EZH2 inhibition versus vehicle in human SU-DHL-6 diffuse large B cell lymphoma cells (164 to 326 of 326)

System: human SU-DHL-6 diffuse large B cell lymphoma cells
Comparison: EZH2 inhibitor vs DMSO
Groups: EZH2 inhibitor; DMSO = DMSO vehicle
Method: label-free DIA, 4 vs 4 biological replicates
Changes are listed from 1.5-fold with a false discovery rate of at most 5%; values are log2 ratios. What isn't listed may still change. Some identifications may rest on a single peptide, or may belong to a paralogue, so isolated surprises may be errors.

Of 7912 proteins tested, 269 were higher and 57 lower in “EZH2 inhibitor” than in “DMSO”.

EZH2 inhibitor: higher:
Symbol	Protein id	Protein	Log2 fold change	Replicates agreeing	q
LAIR1/LAIR2	Q6GTX8	Leukocyte-associated immunoglobulin-like receptor 1	+0.8	4/4	0.01
ZFP36L1	Q07352	mRNA decay activator protein ZFP36L1	+0.8	4/4	0.0004
HMGCR	P04035	3-hydroxy-3-methylglutaryl-coenzyme A reductase	+0.8	4/4	0.02
SLC8A1	P32418	Sodium/calcium exchanger 1	+0.8	4/4	0.003
PRKCQ	Q04759	Protein kinase C theta type	+0.8	4/4	0.01
SLC16A10	Q8TF71	Monocarboxylate transporter 10	+0.8	4/4	0.005
GPX3	P22352	Glutathione peroxidase 3	+0.8	4/4	0.01
HGFAC	Q04756	Hepatocyte growth factor activator serine protease	+0.8	4/4	0.0003
LPIN2	Q92539	Phosphatidate phosphatase LPIN2	+0.8	4/4	0.003
CRYL1	Q9Y2S2	Lambda-crystallin homolog	+0.8	4/4	0.02
MTM1	Q13496	Myotubularin	+0.8	4/4	0.04
PLEKHB2	Q96CS7	Pleckstrin homology domain-containing family B member 2	+0.8	3/3	0.04
H1-10	Q92522	Histone H1.10	+0.8	4/4	0.0007
ABHD4	Q8TB40	(Lyso)-N-acylphosphatidylethanolamine lipase	+0.8	4/4	0.002
PEX2	P28328	Peroxisome biogenesis factor 2	+0.8	4/4	0.003
UGCG	Q16739	Ceramide glucosyltransferase	+0.8	4/4	0.005
MYO9A	B2RTY4	Unconventional myosin-IXa	+0.8	4/4	0.03
TMEM238	C9JI98	Transmembrane protein 238	+0.8	4/4	0.001
ITM2C	Q9NQX7	Integral membrane protein 2C	+0.8	4/4	2e-05
NDRG1	Q92597	Protein NDRG1	+0.8	4/4	0.003
ITM2B	Q9Y287	Integral membrane protein 2B	+0.8	4/4	6e-05
TBC1D20	Q96BZ9	TBC1 domain family member 20	+0.8	4/4	0.03
HSPBP1	Q9NZL4	Hsp70-binding protein 1	+0.8	4/4	0.006
GAA	P10253	Lysosomal alpha-glucosidase	+0.8	4/4	0.0005
TP53I11	O14683	Tumor protein p53-inducible protein 11	+0.8	4/4	2e-05
APP	P05067	Amyloid-beta precursor protein	+0.8	4/4	0.0002
DNAJB2	P25686	DnaJ homolog subfamily B member 2	+0.8	4/4	0.0006
RDH10	Q8IZV5	Retinol dehydrogenase 10	+0.8	4/4	0.001
HNRNPAB	Q99729	Heterogeneous nuclear ribonucleoprotein A/B	+0.8	4/4	0.04
BCL11B	Q9C0K0	B-cell lymphoma/leukemia 11B	+0.8	4/4	0.007
FCER2	P06734	Low affinity immunoglobulin epsilon Fc receptor	+0.8	4/4	0.005
F13A1	P00488	Coagulation factor XIII A chain	+0.8	4/4	0.002
TGFBR3	Q03167	Transforming growth factor beta receptor type 3	+0.8	4/4	0.03
RAPGEF2	Q9Y4G8	Rap guanine nucleotide exchange factor 2	+0.8	4/4	0.003
FCGRT	P55899	IgG receptor FcRn large subunit p51	+0.8	4/4	0.003
ADGRA3	Q8IWK6	Adhesion G protein-coupled receptor A3	+0.8	4/4	0.02
UBR4	Q5T4S7	E3 ubiquitin-protein ligase UBR4	+0.8	4/4	0.002
TMOD2	Q9NZR1	Tropomodulin-2	+0.8	4/4	0.002
CXXC5	Q7LFL8	CXXC-type zinc finger protein 5	+0.8	4/4	0.003
ARRDC3	Q96B67	Arrestin domain-containing protein 3	+0.8	4/4	0.02
SMIM7	Q9BQ49	Small integral membrane protein 7	+0.8	4/4	0.01
PALM	O75781	Paralemmin-1	+0.8	4/4	0.003
IL1RAP	Q9NPH3	Interleukin-1 receptor accessory protein	+0.8	4/4	0.0001
SQOR	Q9Y6N5	Sulfide:quinone oxidoreductase, mitochondrial	+0.8	4/4	0.0001
TNFRSF10D	Q9UBN6	Tumor necrosis factor receptor superfamily member 10D	+0.8	4/4	0.003
FAM120C	Q9NX05	Constitutive coactivator of PPAR-gamma-like protein 2	+0.8	4/4	0.0003
FAM234A	Q9H0X4	Protein FAM234A	+0.8	4/4	0.002
LRP6	O75581	Low-density lipoprotein receptor-related protein 6	+0.7	4/4	0.01
RNF141	Q8WVD5	RING finger protein 141	+0.7	4/4	0.002
SLC46A1	Q96NT5	Proton-coupled folate transporter	+0.7	4/4	0.006
PDGFRA	P16234	Platelet-derived growth factor receptor alpha	+0.7	4/4	4e-05
ZNF587/ZNF417	Q96SQ5	Zinc finger protein 587	+0.7	3/3	0.04
THBS1	P07996	Thrombospondin-1	+0.7	4/4	0.002
SEC11C	Q9BY50	Signal peptidase complex catalytic subunit SEC11C	+0.7	4/4	7e-05
TMX4	Q9H1E5	Thioredoxin-related transmembrane protein 4	+0.7	4/4	0.01
SFT2D3	Q587I9	Vesicle transport protein SFT2C	+0.7	4/4	0.002
LRP1	Q07954	Prolow-density lipoprotein receptor-related protein 1	+0.7	4/4	0.0004
IGF1R	P08069	Insulin-like growth factor 1 receptor	+0.7	4/4	0.001
ACVR1	Q04771	Activin receptor type-1	+0.7	4/4	0.0006
ST8SIA4	Q92187	CMP-N-acetylneuraminate-poly-alpha-2,8-sialyltransferase	+0.7	4/4	0.003
ATP2B4	P23634	Plasma membrane calcium-transporting ATPase 4	+0.7	4/4	0.0001
DDAH2	O95865	Putative hydrolase DDAH2	+0.7	4/4	0.002
LUM	P51884	Lumican	+0.7	4/4	0.002
JUP	P14923	Junction plakoglobin	+0.7	4/4	0.006
NMT2	O60551	Glycylpeptide N-tetradecanoyltransferase 2	+0.7	4/4	0.03
EDA	Q92838	Ectodysplasin-A	+0.7	4/4	0.03
RNF13	O43567	E3 ubiquitin-protein ligase RNF13	+0.7	4/4	0.03
PHETA1	Q8N4B1	Sesquipedalian-1	+0.7	4/4	0.03
NHSL1	Q5SYE7	NHS-like protein 1	+0.7	4/4	0.05
SLC25A46	Q96AG3	Mitochondrial outer membrane protein SLC25A46	+0.7	4/4	0.003
ENG	P17813	Endoglin	+0.7	4/4	0.003
CBR3	O75828	Carbonyl reductase [NADPH] 3	+0.7	4/4	0.0006
NLGN2/NLGN1	Q8NFZ4	Neuroligin-2	+0.7	4/4	0.05
IGSF8	Q969P0	Immunoglobulin superfamily member 8	+0.7	4/4	7e-05
DCBLD2	Q96PD2	Discoidin, CUB and LCCL domain-containing protein 2	+0.7	4/4	0.009
PPM1L	Q5SGD2	Protein phosphatase 1L	+0.7	4/4	0.0008
GSTM1/GSTM4/GSTM5	P09488	Glutathione S-transferase Mu 1	+0.7	4/4	0.0002
HEG1	Q9ULI3	Protein HEG homolog 1	+0.7	4/4	0.05
AGAP1	Q9UPQ3	Arf-GAP with GTPase, ANK repeat and PH domain-containing protein 1	+0.7	4/4	0.0002
H2BC14	Q99879	Histone H2B type 1-M	+0.7	4/4	0.04
TGFBR1	P36897	TGF-beta receptor type-1	+0.7	4/4	0.0008
EFNB1	P98172	Ephrin-B1	+0.7	4/4	0.001
CD22	P20273	B-cell receptor CD22	+0.7	4/4	0.0004
CSF2RB	P32927	Cytokine receptor common subunit beta	+0.7	4/4	0.008
PNPLA2	Q96AD5	Patatin-like phospholipase domain-containing protein 2	+0.7	4/4	0.002
EMB	Q6PCB8	Embigin	+0.7	4/4	0.0002
DTD2	Q96FN9	D-aminoacyl-tRNA deacylase 2	+0.7	4/4	0.01
SDCBP	O00560	Syntenin-1	+0.7	4/4	2e-05
COLEC12	Q5KU26	Collectin-12	+0.7	4/4	0.003
ACY1	Q03154	Aminoacylase-1	+0.7	4/4	5e-05
RAB12	Q6IQ22	Ras-related protein Rab-12	+0.7	4/4	0.0005
ITPR2	Q14571	Inositol 1,4,5-trisphosphate-gated calcium channel ITPR2	+0.7	4/4	0.007
PTPRS	Q13332	Receptor-type tyrosine-protein phosphatase S	+0.7	4/4	8e-05
MACROD1	Q9BQ69	ADP-ribose glycohydrolase MACROD1	+0.7	4/4	0.003
IGHD	P01880	Immunoglobulin heavy constant delta	+0.7	4/4	0.02
CD99	P14209	CD99 antigen	+0.7	4/4	0.04
GPD2	P43304	Glycerol-3-phosphate dehydrogenase, mitochondrial	+0.7	4/4	0.0002
GALNT14	Q96FL9	Polypeptide N-acetylgalactosaminyltransferase 14	+0.7	4/4	0.006
FBXL8	Q96CD0	F-box/LRR-repeat protein 8	+0.7	4/4	0.01
FCHO2	Q0JRZ9	F-BAR domain only protein 2	+0.7	2/2	0.04
AUTS2	Q8WXX7	Autism susceptibility gene 2 protein	+0.7	4/4	0.04
SPPL3	Q8TCT6	Signal peptide peptidase-like 3	+0.6	4/4	0.003
ZNF395	Q9H8N7	Zinc finger protein 395	+0.6	4/4	0.01
REEP6	Q96HR9	Receptor expression-enhancing protein 6	+0.6	4/4	0.003
PLXNC1	O60486	Plexin-C1	+0.6	4/4	0.02
POMGNT1	Q8WZA1	Protein O-linked-mannose beta-1,2-N-acetylglucosaminyltransferase 1	+0.6	4/4	0.04
WDFY2	Q96P53	WD repeat and FYVE domain-containing protein 2	+0.6	4/4	0.0009
CHST14	Q8NCH0	Carbohydrate sulfotransferase 14	+0.6	4/4	0.0002
PODXL	O00592	Podocalyxin	+0.6	4/4	0.0005
SYTL1	Q8IYJ3	Synaptotagmin-like protein 1	+0.6	4/4	0.002
GPSM1	Q86YR5	G-protein-signaling modulator 1	+0.6	4/4	0.0004
ARB2A	Q8WUF8	Cotranscriptional regulator ARB2A	+0.6	4/4	0.02
TGOLN2	O43493	Trans-Golgi network integral membrane protein 2	+0.6	4/4	0.01
SGPL1	O95470	Sphingosine-1-phosphate lyase 1	+0.6	4/4	0.0003
HDAC4	P56524	Histone deacetylase 4	+0.6	4/4	0.0003
TMEM254	Q8TBM7	Transmembrane protein 254	+0.6	4/4	0.0006
ISM1	B1AKI9	Isthmin-1	+0.6	4/4	0.05
RNF130	Q86XS8	E3 ubiquitin-protein ligase RNF130	+0.6	4/4	0.0005
TCAF1	Q9Y4C2	TRPM8 channel-associated factor 1	+0.6	4/4	0.004
CYP51A1	Q16850	Lanosterol 14-alpha demethylase	+0.6	4/4	9e-05
NADK2	Q4G0N4	NAD kinase 2, mitochondrial	+0.6	4/4	6e-05
SCARF1	Q14162	Scavenger receptor class F member 1	+0.6	4/4	0.0008
STARD10	Q9Y365	START domain-containing protein 10	+0.6	4/4	0.04
RAB43	Q86YS6	Ras-related protein Rab-43	+0.6	4/4	0.03
MAN2A2	P49641	Alpha-mannosidase 2x	+0.6	4/4	0.005
B3GLCT	Q6Y288	Beta-1,3-glucosyltransferase	+0.6	4/4	0.001
PCDHGC3	Q9UN70	Protocadherin gamma-C3	+0.6	4/4	0.0004
MTPN	P58546	Myotrophin	+0.6	4/4	0.04
CYTH3	O43739	Cytohesin-3	+0.6	4/4	0.02
FGFR1/FGFR3/FGFR4	P11362	Fibroblast growth factor receptor 1	+0.6	4/4	0.0003
APMAP	Q9HDC9	Adipocyte plasma membrane-associated protein	+0.6	4/4	0.002
TMEM59	Q9BXS4	Transmembrane protein 59	+0.6	4/4	0.002
TRAF3	Q13114	TNF receptor-associated factor 3	+0.6	4/4	0.004
TBL1Y	Q9BQ87	F-box-like/WD repeat-containing protein TBL1Y	+0.6	4/4	0.05
GLG1	Q92896	Golgi apparatus protein 1	+0.6	4/4	0.005
HLA-H	P01893	Putative HLA class I histocompatibility antigen, alpha chain H	+0.6	4/4	0.02
SCARB2	Q14108	Lysosome membrane protein 2	+0.6	4/4	0.0008
ANKIB1	Q9P2G1	Ankyrin repeat and IBR domain-containing protein 1	+0.6	4/4	0.03
CLEC11A	Q9Y240	C-type lectin domain family 11 member A	+0.6	4/4	0.0004
HPCAL1	P37235	Hippocalcin-like protein 1	+0.6	4/4	0.02
GDPD1	Q8N9F7	Lysophospholipase D GDPD1	+0.6	4/4	0.03
H6PD	O95479	GDH/6PGL endoplasmic bifunctional protein	+0.6	4/4	0.003
SPINT1	O43278	Kunitz-type protease inhibitor 1	+0.6	4/4	0.002
TIMP1	P01033	Metalloproteinase inhibitor 1	+0.6	4/4	0.003
NLRX1	Q86UT6	NLR family member X1	+0.6	4/4	0.0004
ISOC2	Q96AB3	Isochorismatase domain-containing protein 2	+0.6	4/4	0.004
NBR1	Q14596	Next to BRCA1 gene 1 protein	+0.6	4/4	0.002
OCRL	Q01968	Inositol polyphosphate 5-phosphatase OCRL	+0.6	4/4	0.02
TMUB1	Q9BVT8	Transmembrane and ubiquitin-like domain-containing protein 1	+0.6	4/4	0.002
APBB2	Q92870	Amyloid beta precursor protein binding family B member 2	+0.6	4/4	0.02
CLSTN1	O94985	Calsyntenin-1	+0.6	4/4	4e-05
ERG28	Q9UKR5	Ergosterol biosynthetic protein 28 homolog	+0.6	4/4	0.0009
ALG11	Q2TAA5	GDP-Man:Man(3)GlcNAc(2)-PP-Dol alpha-1,2-mannosyltransferase	+0.6	4/4	0.03
PRKCA	P17252	Protein kinase C alpha type	+0.6	4/4	0.0001
TNFRSF8	P28908	Tumor necrosis factor receptor superfamily member 8	+0.6	4/4	0.002
DNAJC1	Q96KC8	DnaJ homolog subfamily C member 1	+0.6	4/4	0.002
SLC30A1	Q9Y6M5	Proton-coupled zinc antiporter SLC30A1	+0.6	4/4	0.006
SLC1A4	P43007	Neutral amino acid transporter A	+0.6	4/4	0.0008
MFNG	O00587	Beta-1,3-N-acetylglucosaminyltransferase manic fringe	+0.6	4/4	0.008
PALM2AKAP2	Q9Y2D5	PALM2-AKAP2 fusion protein	+0.6	4/4	0.02
DLGAP4	Q9Y2H0	Disks large-associated protein 4	+0.6	4/4	0.02
SPRY1	O43609	Protein sprouty homolog 1	+0.6	4/4	0.03
PACS2	Q86VP3	Phosphofurin acidic cluster sorting protein 2	+0.6	4/4	0.005